**NAD-dependent protein deacetylase sirtuin-2 (SIRT2), Sus scrofa**

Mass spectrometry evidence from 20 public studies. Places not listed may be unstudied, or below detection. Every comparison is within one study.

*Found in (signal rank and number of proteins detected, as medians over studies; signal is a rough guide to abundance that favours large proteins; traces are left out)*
caudate nucleus [no. 87 of 5100 (1 study)]
cerebral cortex [no. 300 of 4600 (1 study)]
heart left ventricle [no. 960 of 3500 (1 study)]
right ventricle [no. 1600 of 5000 (1 study)]
left ventricle [no. 1600 of 5000 (1 study)]
lung [no. 1800 of 4600 (1 study)]
pituitary gland [no. 2100 of 6400 (1 study)]
left atrium [no. 1900 of 5200 (1 study)]
pancreas [no. 2200 of 6500 (2 studies, 1700 to 2700)]
lung lower lobe [no. 1500 of 3200 (1 study)]
kidney [no. 1600 of 3300 (1 study)]
duodenum [no. 1700 of 3500 (1 study)]
artery [no. 1300 of 2100 (1 study)]
lung upper lobe [no. 1600 of 2900 (1 study)]
right atrium [no. 2100 of 5200 (1 study)]
IPEC-J2 cells [no. 1400 of 2000 (1 study)]
longissimus dorsi muscle [no. 2300 of 5100 (1 study)]
skeletal muscle [no. 1800 of 3000 (1 study)]
liver [no. 2500 of 5600 (1 study)]
lung [no. 2200 of 4200 (2 studies, 1600 to 2900)]
endometrium [no. 2600 of 5100 (1 study)]
pancreatic ductal organoids [no. 3400 of 8300 (1 study)]
granulosa cells [no. 2900 of 4300 (1 study)]